Small ribosomal subunit protein RACK1 (rack-1), Caenorhabditis elegans

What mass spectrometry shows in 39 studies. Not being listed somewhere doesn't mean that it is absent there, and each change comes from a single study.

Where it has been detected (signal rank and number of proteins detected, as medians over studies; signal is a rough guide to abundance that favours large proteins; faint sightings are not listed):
- larva  no. 7 of 3300 (1 study)
- embryo  no. 13 of 1900 (1 study)
- whole body  no. 26 of 4700 (11 studies, middle half 16 to 48)
- gonad  no. 24 of 2500 (1 study)
- L4 larva  no. 32 of 3800 (2 studies, 23 to 40)
- dauer larva  no. 30 of 3100 (1 study)
- intestine  no. 33 of 2100 (1 study)
- whole animal  no. 49 of 4300 (5 studies, 22 to 94)
- gravid adult  no. 65 of 3400 (1 study)
- young adult  no. 64 of 3000 (4 studies, 42 to 130)
- whole organism  no. 82 of 3800 (7 studies, 47 to 500)
- adult worm  no. 61 of 2100 (1 study)
- germline  no. 45 of 720 (1 study)
- whole body (Caenorhabditis elegans with Salmonella enterica)  no. 70 of 320 (1 study)
- whole worm  no. 150 of 1400 (1 study)

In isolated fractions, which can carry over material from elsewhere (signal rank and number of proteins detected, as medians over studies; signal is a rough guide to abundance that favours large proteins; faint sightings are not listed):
- whole animal, polysomes  no. 28 of 2900 (1 study)
- whole animal, insoluble fraction  no. 49 of 3900 (1 study)
- whole-animal lysate, insoluble fraction  no. 43 of 2700 (1 study)
- L4 larva, mitochondria  no. 77 of 5900 (1 study)
- whole-animal lysate, soluble fraction  no. 65 of 4000 (1 study)
- larva, soluble fraction  no. 210 of 790 (1 study)

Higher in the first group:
- L3 larvae (exiting dauer) vs dauer larvae, in whole daf-2(e1370) mutant Caenorhabditis elegans larvae: 2.1-fold (n=3)
- added Sip1 vs no added chaperone, in insoluble fraction of lysate from non-synchronized hsp-17 deletion Caenorhabditis elegans heated at 37 °C: 2.4-fold (n=4)

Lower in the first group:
- adult day 10 vs adult day 1, in single whole adult Caenorhabditis elegans worms: 3.3-fold (n=10)
- adult day 5 vs adult day 1, in single whole adult Caenorhabditis elegans worms: 2.3-fold (n=11)
- day 6 vs day 0, wild type, in insoluble protein aggregates from Caenorhabditis elegans: 1.9-fold (n=3)
- added Sip1 vs no added chaperone, in soluble fraction of lysate from non-synchronized hsp-17 deletion Caenorhabditis elegans heated at 37 °C: 1.7-fold (n=4)
- day 5 vs day 1 of adulthood, wild type, in whole adult C. elegans worms: 2-fold (n=4)
- day 15 vs day 1 of adulthood, wild type, in whole adult C. elegans worms: 2.6-fold (n=4)
- adult day 12 vs adult day 2, both control RNAi, in whole adult Caenorhabditis elegans worms fed E. coli HT115: 1.8-fold (n=5)

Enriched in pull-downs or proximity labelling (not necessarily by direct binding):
- telomeric DNA (TTAGGC)n pull-down vs control DNA (AGGTCA)n pull-down, in biotinylated DNA pull-downs from nuclear-enriched extracts of gravid adult Caenorhabditis elegans: 2.4-fold (n=8, technical repeats)
- TurboID::PRG-1 pull-down vs TurboID::PIE-1 3'UTR control, in TurboID proximity-labelling pull-downs from adult Caenorhabditis elegans: 2.2-fold (n=3)
- TurboID::NPP-14 pull-down vs TurboID::PIE-1 3'UTR control, in TurboID proximity-labelling pull-downs from adult Caenorhabditis elegans: 2.4-fold (n=3)